# Macaca fascicularis GAPVD1 GTPase activating protein and VPS9 domains 1 [A0A2K5W9W7]

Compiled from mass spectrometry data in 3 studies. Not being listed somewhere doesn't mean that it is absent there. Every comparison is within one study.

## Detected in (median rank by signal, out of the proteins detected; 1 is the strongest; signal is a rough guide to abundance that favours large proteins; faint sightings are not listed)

- cerebral cortex	no. 1600 of 5300 (1 study)
- spinal cord	no. 1700 of 5200 (1 study)
- liver	no. 2900 of 4300 (1 study)

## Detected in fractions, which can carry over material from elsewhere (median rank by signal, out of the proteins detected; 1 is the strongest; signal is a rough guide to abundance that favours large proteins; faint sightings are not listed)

- cerebral cortex, synaptosomes	no. 2100 of 7900 (1 study)